# TGGT1_320230 SAG-related sequence SRS15C, Toxoplasma gondii

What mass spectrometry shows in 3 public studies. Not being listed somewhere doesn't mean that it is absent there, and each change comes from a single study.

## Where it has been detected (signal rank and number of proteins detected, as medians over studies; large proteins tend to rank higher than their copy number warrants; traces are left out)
- tachyzoites	rank 3100 of 4800 (2 studies, 3000 to 3200)

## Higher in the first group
- RNA-binding-deficient TgPRO mutant vs wild-type TgPRO, both at ambient 21% oxygen, in Toxoplasma gondii tachyzoites (RH dKU80 background) complemented with TgPRO, grown in human fibroblasts and isolated: 1.4x (n=3)
- 1% oxygen vs 21% oxygen, in parasites with wild-type TgPRO, in Toxoplasma gondii tachyzoites (RH dKU80 background) complemented with TgPRO, grown in human fibroblasts and isolated: 1.9x (n=3)
- 1% oxygen vs 21% oxygen, in parasites with RNA-binding-deficient TgPRO mutant, in Toxoplasma gondii tachyzoites (RH dKU80 background) complemented with TgPRO, grown in human fibroblasts and isolated: 1.7x (n=3)